# ZNF846 – Zinc finger protein 846, Homo sapiens [Q147U1]

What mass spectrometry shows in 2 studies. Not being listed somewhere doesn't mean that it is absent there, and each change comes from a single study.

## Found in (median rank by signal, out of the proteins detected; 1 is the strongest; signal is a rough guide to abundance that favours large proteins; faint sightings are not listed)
- THP-1 cells  rank 4200 of 7100 (1 study)

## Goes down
- 10 µM TBBPA vs DMSO (8 days) — in vitro differentiated human SGBS adipocytes — quantified only in DMSO 8 days (n=4)
- 10 µM TCBPA vs DMSO (8 days) — in vitro differentiated human SGBS adipocytes — quantified only in DMSO 8 days (n=4)
- 10 µM TCBPS vs DMSO (8 days) — in vitro differentiated human SGBS adipocytes — quantified only in DMSO 8 days (n=4)